Title: CDP-glycerol glycerophosphotransferase family protein (SAUSA300_2314), Staphylococcus aureus [A0A0H2XGI7]

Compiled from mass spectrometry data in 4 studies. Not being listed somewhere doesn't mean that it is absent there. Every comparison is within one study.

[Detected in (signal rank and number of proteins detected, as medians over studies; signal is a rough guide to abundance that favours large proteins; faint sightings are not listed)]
- cultured cells | no. 790 of 1900 (3 studies, 780 to 1300)

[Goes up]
- growth on bovine serum vs growth on BHI, in Staphylococcus aureus JE2 (MRSA) cultures grown on agar: 2-fold (n=5)
- growth in milk vs growth on BHI, in Staphylococcus aureus JE2 (MRSA) cultures grown on agar: 2-fold (n=5)